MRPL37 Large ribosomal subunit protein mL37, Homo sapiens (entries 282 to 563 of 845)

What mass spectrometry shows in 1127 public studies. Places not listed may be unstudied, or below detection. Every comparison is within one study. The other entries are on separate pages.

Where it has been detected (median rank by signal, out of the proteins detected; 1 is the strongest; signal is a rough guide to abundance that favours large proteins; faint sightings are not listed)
• Expi293F cells	#1400 of 3400 (1 study)
• CD34+ bone marrow cells	#1500 of 4100 (1 study)
• HEL92.1.7 cells	#1800 of 5800 (1 study)
• SK-N-BE(2)-C cells	#1600 of 4700 (1 study)
• HFFF-TERT fibroblasts (Homo sapiens with human cytomegalovirus)	#1800 of 5800 (1 study)
• HD-MB03 cells	#1600 of 4300 (2 studies, 990 to 2200)
• SCC61 cells	#1400 of 3300 (1 study)
• skin tumor	#1900 of 6500 (1 study)
• Ewing sarcoma xenograft tumors (Homo sapiens with Mus musculus)	#1800 of 5600 (1 study)
• A375R cells	#1800 of 5600 (1 study)
• HEK293T cells (Homo sapiens with Severe acute respiratory syndrome coronavirus 2)	#1800 of 5200 (1 study)
• fibroblasts (Homo sapiens with human cytomegalovirus)	#2000 of 6600 (1 study)
• A549 cells	#1900 of 6400 (25 studies, middle half 1600 to 2100)
• trophectoderm-like cells	#2200 of 8600 (1 study)
• myospheres	#1200 of 2500 (1 study)
• cerebral organoids	#1900 of 6100 (7 studies, 1100 to 4900)
• KURAMOCHI cells	#1700 of 5100 (1 study)
• SCC13 cells	#1600 of 4400 (1 study)
• A549-ACE2 cells (Homo sapiens with Severe acute respiratory syndrome-related coronavirus)	#1800 of 5700 (1 study)
• interventricular septum	#1800 of 5400 (1 study)
• A431/CCKBR cells	#1500 of 3500 (1 study)
• patient-derived glioblastoma cells	#1600 of 4100 (1 study)
• A375 cells	#1900 of 6000 (13 studies, middle half 1500 to 2200)
• THP-1 cells	#1700 of 5000 (16 studies, middle half 1500 to 2000)
• SK-MEL-147 cells	#2200 of 8000 (1 study)
• SK-MEL-2 cells	#2000 of 6600 (1 study)
• U2OS cells	#1700 of 4800 (20 studies, middle half 1500 to 2000)
• aortic endothelial cells	#1900 of 6100 (2 studies, 1800 to 2100)
• 1321N1 cells	#2600 of 11000 (1 study)
• liver sinusoidal endothelial cells	#2000 of 6800 (1 study)
• AsPC-1 cells	#1800 of 5300 (2 studies, 1700 to 1900)
• DAOY cells	#1900 of 5900 (2 studies, 1800 to 2100)
• SK-N-SH cells (Homo sapiens with Japanese encephalitis virus)	#1400 of 3200 (1 study)
• BT-549 cells	#2100 of 7000 (3 studies, 1700 to 3000)
• vertebra	#1900 of 5700 (1 study)
• MOLT-4 cells	#1900 of 5600 (2 studies, 1800 to 2000)
• Panc-1 cells	#2000 of 6200 (6 studies, 1400 to 2300)
• IMR-90 cells	#2200 of 7500 (1 study)
• lentoid bodies	#2400 of 8700 (1 study)
• NCI-H2030 cells	#1900 of 5600 (2 studies, 1600 to 2200)
• HFFF2 cells	#2100 of 6700 (1 study)
• MDA-MB-468 cells	#1900 of 5600 (5 studies, 1600 to 1900)
• GAMG cells	#2100 of 7000 (2 studies, 1800 to 2400)
• OCI-AML2 cells	#1800 of 5200 (2 studies, 1800 to 1900)
• amniotic fluid cells	#1300 of 2700 (1 study)
• HUVEC	#2100 of 6500 (5 studies, 1100 to 2500)
• pancreatic islets	#2000 of 5800 (2 studies, 1700 to 2200)
• jejunal enteroids	#2100 of 6700 (1 study)
• A549 cells (Homo sapiens with Severe acute respiratory syndrome coronavirus 2)	#1600 of 4100 (4 studies, 1500 to 2000)
• jejunal mucosa	#2100 of 6400 (1 study)
• keratinocytes	#1700 of 4200 (4 studies, 1400 to 1900)
• IGROV1 cells	#1900 of 5200 (1 study)
• hTERT RPE-1 cells	#2200 of 7100 (3 studies, 1700 to 3000)
• LP-1 cells	#2300 of 8100 (1 study)
• QBI-293 cells	#2200 of 7000 (1 study)
• peripheral blood leukemia cells	#2000 of 5600 (3 studies, 1800 to 2300)
• urothelial tumoroids	#1600 of 3800 (1 study)
• Huh1 cells	#2000 of 5900 (2 studies, 1500 to 2500)
• pelvis	#1900 of 5400 (1 study)
• colon mucosa	#1700 of 4200 (3 studies, 1700 to 2100)
• NCI-H1975 cells	#1900 of 5500 (2 studies, 1700 to 2100)
• neuroepithelial stem cells	#1500 of 3200 (1 study)
• umbilical vein endothelial cells	#2000 of 5600 (4 studies, 650 to 2200)
• MDA-MB-231 cells	#1800 of 4700 (33 studies, middle half 1500 to 2100)
• temporal artery	#1700 of 4200 (1 study)
• Ramos cells	#1800 of 4500 (5 studies, 1600 to 1800)
• intestine	#1300 of 2600 (1 study)
• 92-1 cells	#1400 of 2900 (1 study)
• naive pluripotent stem cells	#1700 of 4300 (1 study)
• JJN-3 cells	#2400 of 8400 (1 study)
• PNT1A cells	#1900 of 5300 (1 study)
• lung	#2000 of 5800 (5 studies, 1800 to 5100)
• H460 cells	#1800 of 4800 (2 studies, 1700 to 1900)
• hepatocyte-like cells	#1500 of 3300 (1 study)
• UPMM3 cells	#1500 of 3200 (1 study)
• medulloblastoma	#2300 of 7700 (2 studies, 2300 to 2400)
• BT-20 cells	#2100 of 6000 (2 studies, 1700 to 2400)
• iPS cells	#1700 of 3800 (4 studies, 1500 to 1800)
• hepatic progenitor cells	#1600 of 3400 (1 study)
• jejunal enterocytes	#2100 of 6200 (1 study)
• AC16 cells	#2200 of 6500 (2 studies, 2000 to 2300)
• PC-3 and PC-3M cells	#1400 of 2600 (1 study)
• RT-112 cells	#1400 of 2600 (2 studies, 950 to 1800)
• HMy2.C1R cells	#2400 of 7700 (1 study)
• iPSC-derived microglia	#2200 of 6500 (3 studies)
• medulloblastoma tumor	#2500 of 8300 (1 study)
• HCCLM3 cells	#2100 of 5800 (1 study)
• C3A cells	#1600 of 3400 (1 study)
• OMM2.5 cells	#1600 of 3400 (1 study)
• BxPC-3 cells	#1600 of 3400 (2 studies)
• BT-474 cells	#2100 of 5800 (4 studies, 1200 to 2900)
• HT-1080 cells	#1900 of 5000 (5 studies, 1600 to 2900)
• HFFF2 cells (Homo sapiens with Human betaherpesvirus 5)	#2200 of 6800 (1 study)
• kidney	#1800 of 4200 (4 studies, 1500 to 2000)
• C-28/I2 cells	#1700 of 3800 (1 study)
• skeletal muscle	#1800 of 4200 (5 studies, 1500 to 2300)
• adipocytes	#1700 of 3700 (2 studies, 1100 to 2300)
• luminal progenitor cells	#2100 of 5800 (1 study)
• 143B cells	#1800 of 4500 (1 study)
• cytotrophoblast progenitor cells	#1500 of 2900 (1 study)
• fibroblasts	#2100 of 5700 (6 studies, 1300 to 3600)
• HBEC3-KT cells	#1900 of 4600 (1 study)
• SK-HEP-1 cells	#1700 of 3600 (1 study)
• UPMM2 cells	#1500 of 3000 (1 study)
• synovial fibroblasts	#2100 of 6000 (1 study)
• U1 cells (Homo sapiens with Human immunodeficiency virus 1)	#2200 of 6400 (1 study)
• COR-L24 cells	#2500 of 8500 (1 study)
• microglia	#2400 of 7200 (1 study)
• myocardium	#1500 of 2800 (1 study)
• HaCaT cells	#2100 of 5800 (5 studies, 960 to 2200)
• SW48 cells	#1600 of 3400 (1 study)
• breast tumor	#1900 of 4600 (5 studies, 1600 to 2300)
• ES-2 cells	#1900 of 4800 (1 study)
• hepatic stellate cells	#2200 of 6400 (1 study)
• MKN cells	#1300 of 2200 (1 study)
• germinal vesicle oocytes	#2200 of 6000 (1 study)
• pelvis bone marrow	#2100 of 5500 (1 study)
• skull	#1800 of 4200 (2 studies, 1500 to 2100)
• JeKo-1 cells	#2100 of 5500 (1 study)
• left ventricle	#2000 of 5000 (5 studies, 1200 to 2300)
• HPAF-II cells	#2000 of 4900 (1 study)
• ARPE-19 cells	#2300 of 6600 (2 studies, 2000 to 2600)
• H226 cells	#1600 of 3100 (1 study)
• heart	#1800 of 4200 (3 studies, 1800 to 2000)
• OPM-2 cells	#2600 of 8100 (1 study)
• dermal lymphatic endothelial cells	#1900 of 4600 (1 study)
• MKN45 cells	#1400 of 2400 (1 study)
• HAP1 cells	#2400 of 7000 (12 studies, middle half 2000 to 2800)
• urothelial tumor cells	#1700 of 3700 (1 study)
• vertebra bone marrow	#2100 of 5400 (1 study)
• PL-21 cells	#2200 of 5700 (1 study)
• NALM-6 cells	#2600 of 8100 (1 study)
• U937 cells	#2100 of 5400 (6 studies, 1700 to 2400)
• pancreas	#2300 of 6200 (3 studies, 720 to 2800)
• PC-3 cells	#2100 of 5200 (9 studies, middle half 1800 to 2100)
• MD55A3 cells	#2500 of 7700 (1 study)
• CD34+ hematopoietic stem/progenitor cells	#2400 of 7000 (1 study)
• T24 cells	#2200 of 5700 (3 studies, 960 to 2200)
• trophectoderm stem cells	#1600 of 3000 (1 study)
• ovarian clear cell carcinoma cells	#2300 of 6100 (1 study)
• AC16 cells (Homo sapiens with Severe acute respiratory syndrome coronavirus 2)	#1900 of 4400 (1 study)
• RPE1 cells	#1800 of 3800 (4 studies, 1400 to 2400)
• mesenchymal stem cells	#2000 of 4800 (4 studies, 1300 to 3300)
• MelJuSo cells	#2000 of 5000 (2 studies, 1500 to 2600)
• right ventricle myocardium	#1500 of 2600 (1 study)
• peripheral blood AML blasts	#2200 of 5500 (1 study)
• MDA-MB-435 cells	#1300 of 2000 (1 study)
• lung tumor	#2200 of 5700 (4 studies, 1600 to 3000)
• LPS141 cells	#2400 of 6600 (1 study)
• CaOV3 cells	#2100 of 5000 (1 study)
• granulosa cells	#1800 of 4000 (4 studies, 1600 to 3400)
• lymphoblastoid cells	#1700 of 3600 (2 studies, 1700 to 1800)
• NIH:OVCAR-3 cells	#2000 of 4900 (1 study)
• bone marrow mesenchymal stromal cells	#2000 of 4800 (2 studies, 1900 to 2200)
• Purkinje cells	#1700 of 3400 (1 study)
• Ishikawa cells	#2100 of 5400 (2 studies, 1900 to 2400)
• cancer cell lines	#2400 of 6900 (2 studies, 1900 to 3000)
• THP-1 macrophages	#2100 of 5200 (6 studies, 1900 to 2700)
• pancreatic duct-like organoids	#2100 of 5200 (2 studies, 1900 to 2300)
• RC-K8 cells	#2600 of 7800 (1 study)
• soleus muscle	#2000 of 4700 (2 studies, 1700 to 2300)
• colorectal tumor	#1900 of 4000 (5 studies, 1500 to 2400)
• OVCAR-8 cells	#2400 of 6300 (2 studies, 2000 to 2700)
• exocrine pancreas parenchyma	#2300 of 5900 (1 study)
• DU145 cells	#2300 of 6200 (2 studies, 2100 to 2600)
• HaCaT cells (Homo sapiens with Human alphaherpesvirus 1)	#2300 of 5800 (1 study)
• imBMEP-A cells	#1800 of 3500 (1 study)
• retinal pigment epithelium	#2500 of 7100 (1 study)
• chronic lymphocytic leukemia cells	#1800 of 3800 (3 studies, 840 to 2500)
• Capan-2 cells	#2100 of 4900 (1 study)
• iPSC-derived retinal pigment epithelium	#2600 of 7600 (1 study)
• neuroblastoma cells	#1800 of 3800 (1 study)
• EGI-1 cells	#2300 of 5800 (1 study)
• Kasumi-1 cells	#2000 of 4500 (3 studies, 2000 to 2200)
• ERα-CALUX cells	#2000 of 4700 (1 study)
• hematopoietic stem cells	#1800 of 3500 (1 study)
• brown adipocytes	#1600 of 3100 (1 study)
• RMG-1 cells	#1500 of 2500 (1 study)
• MDA-MB-231-LM2 cells	#2200 of 5600 (1 study)
• DLD-1 cells	#1900 of 4200 (8 studies, middle half 1800 to 2000)
• peripheral blood leukocytes	#1900 of 4100 (1 study)
• pancreatic stellate cells	#2000 of 4200 (1 study)
• THP-1 macrophages (Homo sapiens with Vaccinia virus)	#2600 of 7200 (1 study)
• bronchial epithelial cells (Homo sapiens with Severe acute respiratory syndrome-related coronavirus)	#2200 of 5400 (1 study)
• bronchial epithelial cells (Homo sapiens with Severe acute respiratory syndrome coronavirus 2)	#2200 of 5400 (1 study)
• glioblastoma stem cells	#1600 of 2900 (2 studies, 1100 to 2200)
• cancer-associated fibroblasts	#2500 of 6700 (2 studies, 2300 to 2700)
• pluripotent stem cells	#2300 of 5600 (1 study)
• kidney cortex	#2100 of 4600 (2 studies, 1500 to 2600)
• dermal microvascular endothelial cells	#2500 of 6700 (2 studies, 1300 to 3700)
• QH cells	#1800 of 3500 (1 study)
• Jurkat cells	#2500 of 6700 (12 studies, middle half 2300 to 3300)
• mesangial cells	#2500 of 6800 (1 study)
• ovarian tumor	#2600 of 7300 (3 studies, 2400 to 2800)
• kidney organoids	#2000 of 4200 (1 study)
• SEM cells	#2800 of 8100 (1 study)
• A-498 cells	#2300 of 5300 (2 studies, 2000 to 2500)
• intracellular in epithelial cells (Pseudomonas aeruginosa with Homo sapiens)	#2000 of 4200 (1 study)
• AMO-1 cells	#2200 of 5300 (1 study)
• NCI-H838 cells	#1700 of 3100 (1 study)
• WPMY-1 cells	#1700 of 3100 (1 study)
• KMS-34 cells	#2100 of 4700 (1 study)
• skeletal muscle myotubes	#1800 of 3400 (2 studies, 1300 to 2300)
• BJ fibroblasts	#1500 of 2500 (1 study)
• HK-2 cells (Homo sapiens with Severe acute respiratory syndrome coronavirus 2)	#2000 of 4300 (1 study)
• midbrain organoids	#2500 of 6300 (1 study)
• OE33 cells	#2100 of 4600 (2 studies, 1900 to 2300)
• memory T cells	#2300 of 5500 (1 study)
• T cells	#2100 of 4400 (5 studies, 1100 to 2700)
• A673 cells	#2400 of 5900 (2 studies, 2300 to 2400)
• iPSC-derived podocytes	#1800 of 3400 (1 study)
• HFF-1 cells	#2100 of 4700 (4 studies, 1800 to 2400)
• MUTZ-3 cells	#2000 of 4200 (1 study)
• induced regulatory T cells	#1900 of 3500 (1 study)
• MCF7-TR cells	#1800 of 3100 (1 study)
• bronchoalveolar lavage fluid	#2100 of 4600 (1 study)
• peripheral blood mononuclear cells	#2500 of 6100 (4 studies, 1900 to 3000)
• Caki-1 cells	#1800 of 3400 (1 study)
• KGN cells	#2000 of 4100 (3 studies, 1600 to 2000)
• bronchial epithelial cells	#2100 of 4600 (2 studies, 2100 to 2200)
• hTERT-BJ-5ta fibroblasts	#1500 of 2300 (1 study)
• iPSC-derived cardioids	#2100 of 4600 (1 study)
• hippocampal graft (Homo sapiens with Mus musculus)	#2800 of 7600 (1 study)
• melanoma	#2700 of 7300 (3 studies, 1600 to 4000)
• ECRF24 cells	#1800 of 3300 (1 study)
• HEL cells	#2400 of 5500 (1 study)
• ACHN cells	#1900 of 3400 (1 study)
• intestinal epithelial cell monolayers	#2400 of 5500 (1 study)
• NCI-H1568 cells	#2700 of 7200 (1 study)
• NCH82 cells	#1600 of 2600 (1 study)
• trophoblast stem cells	#2300 of 5200 (2 studies, 2100 to 2500)
• cortical organoids	#2200 of 4800 (3 studies, 1800 to 3000)
• iPSC-derived dopaminergic neurons	#3000 of 8800 (1 study)
• foreskin fibroblasts	#2300 of 5100 (2 studies, 2100 to 2500)
• iPSC-derived midbrain dopaminergic neurons	#2700 of 6800 (2 studies, 2500 to 2800)
• ChiPS4 cells	#2000 of 3900 (1 study)
• craniopharyngioma	#1900 of 3600 (1 study)
• hepatocytes	#2300 of 5100 (3 studies, 1700 to 3000)
• adrenal gland	#2600 of 6300 (3 studies, 2000 to 3000)
• olfactory neuroepithelial cells	#1800 of 2900 (1 study)
• JSQ-3 cells	#1900 of 3300 (1 study)
• TIG-3 cells	#2700 of 6700 (1 study)
• naive T cells	#2400 of 5400 (1 study)
• left ventricle myocardium	#1700 of 2700 (2 studies, 1700 to 1800)
• breast	#2500 of 5900 (3 studies, 1400 to 4200)
• blastocyst	#2500 of 5800 (1 study)
• Hs 766T cells	#1700 of 2700 (1 study)
• HPNE cells	#2300 of 4900 (1 study)
• HepaRG cells	#1600 of 2400 (1 study)
• iPSC-derived astrocytes (Homo sapiens with JC polyomavirus)	#2900 of 7600 (1 study)
• pancreatic neuroendocrine neoplasm	#2800 of 7000 (1 study)
• HFFF-TERT fibroblasts (Homo sapiens with Human betaherpesvirus 5)	#2800 of 7000 (2 studies)
• esophagus	#2600 of 5900 (2 studies, 1900 to 3300)
• PL45 cells	#1700 of 2500 (1 study)
• skin fibroblasts	#2200 of 4400 (7 studies, 1800 to 3800)
• SK-OV-3 cells	#2200 of 4400 (4 studies, 1300 to 2300)
• Patu-T cells	#1800 of 2800 (1 study)
• H4 neuroglioma cells	#2000 of 3500 (1 study)
• activated CD4+ T cells	#2000 of 3400 (1 study)
• placenta barrier model	#2800 of 7000 (1 study)
• epidermis of skin equivalent	#2100 of 3700 (1 study)
• Caki-2 cells	#1900 of 3300 (1 study)
• podocytes	#1800 of 2900 (1 study)
• embryoid bodies	#2900 of 7200 (1 study)
• pancreatic cancer cell lines	#2000 of 3500 (1 study)
• MOLT-16 cells	#2000 of 3400 (1 study)
• glioblastoma primary cells	#1900 of 3200 (1 study)
• dermal fibroblasts	#2600 of 5800 (7 studies, 890 to 3800)
• colon	#2300 of 4400 (6 studies, 1500 to 2800)
• HCT-15 cells	#2700 of 5900 (2 studies, 2300 to 3000)
• A1847 cells	#2300 of 4400 (1 study)
• LGG275 astrocytoma cells	#2500 of 5300 (1 study)
• ovarian carcinoma	#2300 of 4400 (1 study)
• BeWo b30 cells	#2200 of 4000 (1 study)
• aortic smooth muscle cells	#2500 of 5300 (1 study)
• diffuse intrinsic pontine glioma cells	#2000 of 3300 (1 study)
• exocrine pancreas	#2900 of 6700 (1 study)
• monocyte-derived mature dendritic cells (Homo sapiens with Human alphaherpesvirus 2)	#2200 of 3900 (1 study)
• THP-1 cells (Homo sapiens with Mycobacterium marinum)	#1900 of 3100 (1 study)
• pancreatic stroma	#2600 of 5300 (1 study)
• CCRF-CEM cells	#2100 of 3600 (1 study)
• VL-17A cells	#2800 of 6100 (1 study)